Small nuclear ribonucleoprotein Sm D2 (snrpd2) in Xenopus tropicalis

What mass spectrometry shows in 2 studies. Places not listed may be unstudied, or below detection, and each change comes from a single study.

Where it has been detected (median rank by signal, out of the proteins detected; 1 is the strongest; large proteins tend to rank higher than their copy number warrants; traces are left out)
- toe tip with claw: rank 530 of 2100 (1 study)
- embryo: rank 720 of 1900 (1 study)
- toe tip: rank 940 of 2300 (1 study)
- back skin: rank 1000 of 2100 (1 study)

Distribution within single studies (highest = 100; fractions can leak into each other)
- toe tip with claw 100, toe tip 32, back skin 29

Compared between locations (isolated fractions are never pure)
- Xenopus tropicalis; clawed inner toe tips vs back skin: 3.4× higher (n=3)